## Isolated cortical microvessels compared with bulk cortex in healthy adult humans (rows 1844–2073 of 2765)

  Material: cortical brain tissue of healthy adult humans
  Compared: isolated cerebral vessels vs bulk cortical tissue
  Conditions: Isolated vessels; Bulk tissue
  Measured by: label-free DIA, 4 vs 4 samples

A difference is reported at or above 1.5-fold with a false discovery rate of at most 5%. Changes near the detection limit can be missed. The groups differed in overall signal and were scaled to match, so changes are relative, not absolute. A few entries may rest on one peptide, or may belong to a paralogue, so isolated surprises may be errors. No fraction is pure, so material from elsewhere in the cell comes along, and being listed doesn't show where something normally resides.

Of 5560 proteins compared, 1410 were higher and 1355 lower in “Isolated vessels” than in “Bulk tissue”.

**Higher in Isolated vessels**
Symbol	Protein id	Protein name	Factor
SNRPB	P14678	Small nuclear ribonucleoprotein-associated proteins B and B'	3.4×
DDX18	Q9NVP1	ATP-dependent RNA helicase DDX18	3.4×
CD58	P19256	Lymphocyte function-associated antigen 3	3.4×
ACSL3	O95573	Fatty acid CoA ligase Acsl3	3.4×
SGSH	P51688	N-sulphoglucosamine sulphohydrolase	3.4×
SEC63	Q9UGP8	Translocation protein SEC63 homolog	3.3×
CDC5L	Q99459	Cell division cycle 5-like protein	3.3×
MTARC2	Q969Z3	Mitochondrial amidoxime reducing component 2	3.3×
ATP13A1	Q9HD20	Endoplasmic reticulum transmembrane helix translocase	3.3×
TMED9	Q9BVK6	Transmembrane emp24 domain-containing protein 9	3.3×
OTULINL	Q9NUU6	Inactive ubiquitin thioesterase OTULINL	3.3×
NCLN	Q969V3	BOS complex subunit NCLN	3.3×
SERPINC1	P01008	Antithrombin-III	3.3×
BCS1L	Q9Y276	Mitochondrial chaperone BCS1	3.3×
RAD21	O60216	Double-strand-break repair protein rad21 homolog	3.3×
ISYNA1	Q9NPH2	Inositol-3-phosphate synthase 1	3.3×
KHDRBS3	O75525	KH domain-containing, RNA-binding, signal transduction-associated protein 3	3.3×
LMNA	P02545	Prelamin-A/C	3.3×
SELENOF	O60613	Selenoprotein F	3.3×
VAMP7	P51809	Vesicle-associated membrane protein 7	3.3×
LYN	P07948	Tyrosine-protein kinase Lyn	3.3×
FLNB	O75369	Filamin-B	3.3×
C6orf89	Q6UWU4	Bombesin receptor-activated protein C6orf89	3.3×
GYPC	P04921	Glycophorin-C	3.3×
FUNDC2	Q9BWH2	FUN14 domain-containing protein 2	3.3×
TOR1B	O14657	Torsin-1B	3.3×
EPB41	P11171	Protein 4.1	3.3×
MAD1L1	Q9Y6D9	Mitotic spindle assembly checkpoint protein MAD1	3.3×
IGF1R	P08069	Insulin-like growth factor 1 receptor	3.3×
THSD7A	Q9UPZ6	Thrombospondin type-1 domain-containing protein 7A	3.2×
EEPD1	Q7L9B9	Endonuclease/exonuclease/phosphatase family domain-containing protein 1	3.2×
CCDC134	Q9H6E4	Coiled-coil domain-containing protein 134	3.2×
TMEM38A	Q9H6F2	Trimeric intracellular cation channel type A	3.2×
PSMD12	O00232	26S proteasome non-ATPase regulatory subunit 12	3.2×
ECH1	Q13011	Delta(3,5)-Delta(2,4)-dienoyl-CoA isomerase, mitochondrial	3.2×
AGPAT4	Q9NRZ5	1-acyl-sn-glycerol-3-phosphate acyltransferase delta	3.2×
HAS1	Q92839	Hyaluronan synthase 1	3.2×
PLXND1	Q9Y4D7	Plexin-D1	3.2×
RAB3D	O95716	Ras-related protein Rab-3D	3.2×
GRN	P28799	Progranulin	3.2×
MYL12B/MYL12A	O14950	Myosin regulatory light chain 12B	3.2×
NUCB2	P80303	Nucleobindin-2	3.2×
PRKAG1	P54619	5'-AMP-activated protein kinase subunit gamma-1	3.2×
APOB	P04114	Apolipoprotein B-100	3.2×
COPG1	Q9Y678	Coatomer subunit gamma-1	3.2×
ERGIC2	Q96RQ1	Endoplasmic reticulum-Golgi intermediate compartment protein 2	3.2×
HMG20A	Q9NP66	High mobility group protein 20A	3.2×
UFL1	O94874	E3 UFM1-protein ligase 1	3.2×
COMT	P21964	Catechol O-methyltransferase	3.2×
CTBS	Q01459	Di-N-acetylchitobiase	3.2×
SPARC	P09486	SPARC	3.2×
SF3A2	Q15428	Splicing factor 3A subunit 2	3.2×
YEATS4	O95619	YEATS domain-containing protein 4	3.2×
ORMDL2/ORMDL3/ORMDL1	Q53FV1	ORM1-like protein 2	3.2×
NBAS	A2RRP1	NBAS subunit of NRZ tethering complex	3.2×
PPIE	Q9UNP9	Peptidyl-prolyl cis-trans isomerase E	3.2×
SGCE	O43556	Epsilon-sarcoglycan	3.2×
RUFY1	Q96T51	RUN and FYVE domain-containing protein 1	3.2×
POGZ	Q7Z3K3	Pogo transposable element with ZNF domain	3.2×
PGRMC2	O15173	Membrane-associated progesterone receptor component 2	3.2×
ERGIC3	Q9Y282	Endoplasmic reticulum-Golgi intermediate compartment protein 3	3.2×
POFUT1	Q9H488	GDP-fucose protein O-fucosyltransferase 1	3.2×
ADARB1	P78563	Double-stranded RNA-specific editase 1	3.2×
SNRPB2	P08579	U2 small nuclear ribonucleoprotein B''	3.2×
SLC9A1	P19634	Sodium/hydrogen exchanger 1	3.2×
NFIC	P08651	Nuclear factor 1 C-type	3.2×
U2AF1	Q01081	Splicing factor U2AF 35 kDa subunit	3.2×
TMED4	Q7Z7H5	Transmembrane emp24 domain-containing protein 4	3.1×
FKBP10	Q96AY3	Peptidyl-prolyl cis-trans isomerase FKBP10	3.1×
SCFD2	Q8WU76	Sec1 family domain-containing protein 2	3.1×
NSDHL	Q15738	Sterol-4-alpha-carboxylate 3-dehydrogenase, decarboxylating	3.1×
HNRNPUL2	Q1KMD3	Heterogeneous nuclear ribonucleoprotein U-like protein 2	3.1×
CSTF1	Q05048	Cleavage stimulation factor subunit 1	3.1×
TEX264	Q9Y6I9	Testis-expressed protein 264	3.1×
STX12	Q86Y82	Syntaxin-12	3.1×
SLC25A1	P53007	Tricarboxylate transport protein, mitochondrial	3.1×
SSRP1	Q08945	FACT complex subunit SSRP1	3.1×
YIPF5	Q969M3	Protein YIPF5	3.1×
ARG1	P05089	Arginase-1	3.1×
ELAVL4	P26378	ELAV-like protein 4	3.1×
RALB	P11234	Ras-related protein Ral-B	3.1×
RPL18A	Q02543	Large ribosomal subunit protein eL20	3.1×
STOML2	Q9UJZ1	Stomatin-like protein 2, mitochondrial	3.1×
EMC8	O43402	ER membrane protein complex subunit 8	3.1×
PTPRT	O14522	Receptor-type tyrosine-protein phosphatase T	3.1×
PHYKPL	Q8IUZ5	5-phosphohydroxy-L-lysine phospho-lyase	3.1×
NLRX1	Q86UT6	NLR family member X1	3.1×
RPLP2	P05387	Large ribosomal subunit protein P2	3.1×
SLC33A1	O00400	Acetyl-coenzyme A transporter 1	3.1×
RBBP4	Q09028	Histone-binding protein RBBP4	3.1×
CD93	Q9NPY3	Complement component C1q receptor	3.1×
TJP1	Q07157	Tight junction protein 1	3.1×
YTHDC1	Q96MU7	YTH domain-containing protein 1	3.1×
SYPL1	Q16563	Synaptophysin-like protein 1	3.1×
PTDSS2	Q9BVG9	Phosphatidylserine synthase 2	3.1×
SACM1L	Q9NTJ5	Phosphatidylinositol-3-phosphatase SAC1	3.1×
MBOAT2	Q6ZWT7	Membrane-bound glycerophospholipid O-acyltransferase 2	3.1×
LNPEP	Q9UIQ6	Leucyl-cystinyl aminopeptidase	3.1×
LMAN1	P49257	Protein ERGIC-53	3.1×
MORF4L1	Q9UBU8	Mortality factor 4-like protein 1	3.1×
SLC52A2	Q9HAB3	Solute carrier family 52, riboflavin transporter, member 2	3.1×
ECHDC2	Q86YB7	Enoyl-CoA hydratase domain-containing protein 2, mitochondrial	3×
CDC16	Q13042	Cell division cycle protein 16 homolog	3×
ANAPC7	Q9UJX3	Anaphase-promoting complex subunit 7	3×
TERF2	Q15554	Telomeric repeat-binding factor 2	3×
MATR3	P43243	Matrin-3	3×
IQGAP2	Q13576	Ras GTPase-activating-like protein IQGAP2	3×
TRIM56	Q9BRZ2	E3 ubiquitin-protein ligase TRIM56	3×
RPS12	P25398	Small ribosomal subunit protein eS12	3×
KDM1A	O60341	Lysine-specific histone demethylase 1A	3×
MCAM	P43121	Cell surface glycoprotein MUC18	3×
ALDH3A2	P51648	Aldehyde dehydrogenase family 3 member A2	3×
DMD	P11532	Dystrophin	3×
C1QC	P02747	Complement C1q subcomponent subunit C	3×
AQP1	P29972	Aquaporin-1	3×

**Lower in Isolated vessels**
Symbol	Protein id	Protein name	Factor
HECTD4	Q9Y4D8	Probable E3 ubiquitin-protein ligase HECTD4	3.3×
MAP4	P27816	Microtubule-associated protein 4	3.3×
USP8	P40818	Ubiquitin carboxyl-terminal hydrolase 8	3.3×
DDR1	Q08345	Epithelial discoidin domain-containing receptor 1	3.3×
MAGI2	Q86UL8	Membrane-associated guanylate kinase, WW and PDZ domain-containing protein 2	3.3×
OSCP1	Q8WVF1	Protein OSCP1	3.3×
ARL3	P36405	ADP-ribosylation factor-like protein 3	3.3×
ARPC1A	Q92747	Actin-related protein 2/3 complex subunit 1A	3.3×
TTYH1	Q9H313	Protein tweety homolog 1	3.3×
ACP1	P24666	Low molecular weight phosphotyrosine protein phosphatase	3.3×
AKAP12	Q02952	A-kinase anchor protein 12	3.3×
CYCS	P99999	Cytochrome c	3.3×
SH2B1	Q9NRF2	SH2B adapter protein 1	3.3×
SCLY	Q96I15	Selenocysteine lyase	3.3×
ATP6V1H	Q9UI12	V-type proton ATPase subunit H	3.3×
PRKAR2B	P31323	cAMP-dependent protein kinase type II-beta regulatory subunit	3.3×
VWA5A	O00534	von Willebrand factor A domain-containing protein 5A	3.3×
GPM6A	P51674	Neuronal membrane glycoprotein M6-a	3.3×
DBN1	Q16643	Drebrin	3.3×
TSPAN15	O95858	Tetraspanin-15	3.3×
TIPRL	O75663	TIP41-like protein	3.3×
CPPED1	Q9BRF8	Serine/threonine-protein phosphatase CPPED1	3.3×
DCUN1D1	Q96GG9	DCN1-like protein 1	3.3×
ROCK2	O75116	Rho-associated protein kinase 2	3.3×
IDH3B	O43837	Isocitrate dehydrogenase [NAD] subunit beta, mitochondrial	3.3×
SCRN2	Q96FV2	Secernin-2	3.2×
CKMT1A	P12532	Creatine kinase U-type, mitochondrial	3.2×
CSTB	P04080	Cystatin-B	3.2×
DBNL	Q9UJU6	Drebrin-like protein	3.2×
MAP1S	Q66K74	Microtubule-associated protein 1S	3.2×
ATP5F1E/ATP5F1EP2	P56381	ATP synthase F(1) complex subunit epsilon, mitochondrial	3.2×
HPF1	Q9NWY4	Histone PARylation factor 1	3.2×
OTUB1	Q96FW1	Ubiquitin thioesterase OTUB1	3.2×
SPOCK1	Q08629	Testican-1	3.2×
GABARAPL1	Q9H0R8	Gamma-aminobutyric acid receptor-associated protein-like 1	3.2×
RAC1	P63000	Ras-related C3 botulinum toxin substrate 1	3.2×
PTGES3	Q15185	Prostaglandin E synthase 3	3.2×
CLTA	P09496	Clathrin light chain A	3.2×
HTT	P42858	Huntingtin	3.2×
CLUH	O75153	Clustered mitochondria protein homolog	3.2×
MFSD4A	Q8N468	Major facilitator superfamily domain-containing protein 4A	3.2×
AAMP	Q13685	Angio-associated migratory cell protein	3.2×
AP3B2	Q13367	AP-3 complex subunit beta-2	3.2×
ANKFY1	Q9P2R3	Rabankyrin-5	3.2×
FBXL18	Q96ME1	F-box/LRR-repeat protein 18	3.2×
DMTN	Q08495	Dematin	3.2×
CLDND1	Q9NY35	Claudin domain-containing protein 1	3.2×
ECHDC1	Q9NTX5	Ethylmalonyl-CoA decarboxylase	3.2×
RGS7BP	Q6MZT1	Regulator of G-protein signaling 7-binding protein	3.2×
RAP2A	P10114	Ras-related protein Rap-2a	3.2×
PLPBP	O94903	Pyridoxal phosphate homeostasis protein	3.2×
AIFM3	Q96NN9	Apoptosis-inducing factor 3	3.1×
SNCG	O76070	Gamma-synuclein	3.1×
RTN1	Q16799	Reticulon-1	3.1×
CNTN3	Q9P232	Contactin-3	3.1×
PRUNE2	Q8WUY3	Protein prune homolog 2	3.1×
CFL1	P23528	Cofilin-1	3.1×
PTPRE	P23469	Receptor-type tyrosine-protein phosphatase epsilon	3.1×
ARHGEF11	O15085	Rho guanine nucleotide exchange factor 11	3.1×
MVB12B	Q9H7P6	Multivesicular body subunit 12B	3.1×
GMPPA	Q96IJ6	Mannose-1-phosphate guanylyltransferase regulatory subunit alpha	3.1×
MDH2	P40926	Malate dehydrogenase, mitochondrial	3.1×
BAD	Q92934	Bcl2-associated agonist of cell death	3.1×
LY6E	Q16553	Lymphocyte antigen 6E	3.1×
MAOB	P27338	Amine oxidase [flavin-containing] B	3.1×
APPL1	Q9UKG1	DCC-interacting protein 13-alpha	3.1×
USP15	Q9Y4E8	Ubiquitin carboxyl-terminal hydrolase 15	3.1×
NECAB2	Q7Z6G3	N-terminal EF-hand calcium-binding protein 2	3.1×
MAPK1	P28482	Mitogen-activated protein kinase 1	3.1×
HPX	P02790	Hemopexin	3.1×
SLC9A6	Q92581	Sodium/hydrogen exchanger 6	3.1×
RNF13	O43567	E3 ubiquitin-protein ligase RNF13	3.1×
WIPI2	Q9Y4P8	WD repeat domain phosphoinositide-interacting protein 2	3.1×
RWDD1	Q9H446	RWD domain-containing protein 1	3.1×
GM2A	P17900	Ganglioside GM2 activator	3.1×
DCTN1	Q14203	Dynactin subunit 1	3.1×
IAH1	Q2TAA2	Isoamyl acetate-hydrolyzing esterase 1 homolog	3.1×
AKR7A2	O43488	Aflatoxin B1 aldehyde reductase member 2	3.1×
TTYH2	Q9BSA4	Protein tweety homolog 2	3.1×
ISOC1	Q96CN7	Isochorismatase domain-containing protein 1	3.1×
CRYZL1	O95825	Quinone oxidoreductase-like protein 1	3.1×
ASPSCR1	Q9BZE9	Tether containing UBX domain for GLUT4	3.1×
TTYH3	Q9C0H2	Protein tweety homolog 3	3.1×
RANBP3	Q9H6Z4	Ran-binding protein 3	3.1×
DDHD2	O94830	Triacylglycerol hydrolase DDHD2	3.1×
GLUD1	P00367	Glutamate dehydrogenase 1, mitochondrial	3.1×
GSR	P00390	Glutathione reductase, mitochondrial	3.1×
ARHGEF7	Q14155	Rho guanine nucleotide exchange factor 7	3.1×
PDXK	O00764	Pyridoxal kinase	3×
NMT1	P30419	Glycylpeptide N-tetradecanoyltransferase 1	3×
TWF2	Q6IBS0	Twinfilin-2	3×
ORM2	P19652	Alpha-1-acid glycoprotein 2	3×
STARD10	Q9Y365	START domain-containing protein 10	3×
ATP5F1D	P30049	ATP synthase F(1) complex subunit delta, mitochondrial	3×
GOT2	P00505	Aspartate aminotransferase, mitochondrial	3×
ACO2	Q99798	Aconitate hydratase, mitochondrial	3×
THYN1	Q9P016	Thymocyte nuclear protein 1	3×
GYG1	P46976	Glycogenin-1	3×
AGAP1	Q9UPQ3	Arf-GAP with GTPase, ANK repeat and PH domain-containing protein 1	3×
EIF1AX	P47813	Eukaryotic translation initiation factor 1A, X-chromosomal	3×
RABGAP1	Q9Y3P9	Rab GTPase-activating protein 1	3×
PRPS2	P11908	Ribose-phosphate pyrophosphokinase 2	3×
C1QL3	Q5VWW1	Complement C1q-like protein 3	3×
VBP1	P61758	Prefoldin subunit 3	3×
RTN3	O95197	Reticulon-3	3×
ACTR1A	P61163	Alpha-centractin	3×
CLIP1	P30622	CAP-Gly domain-containing linker protein 1	3×
ACTR2	P61160	Actin-related protein 2	3×
HDAC6	Q9UBN7	Protein deacetylase HDAC6	3×
UBE2A	P49459	Ubiquitin-conjugating enzyme E2 A	3×
HSP90AB1	P08238	Heat shock protein HSP 90-beta	3×
CSNK1D	P48730	Casein kinase I isoform delta	3×
VTA1	Q9NP79	Vacuolar protein sorting-associated protein VTA1 homolog	3×
PLXNB1	O43157	Plexin-B1	3×
GAS7	O60861	Growth arrest-specific protein 7	3×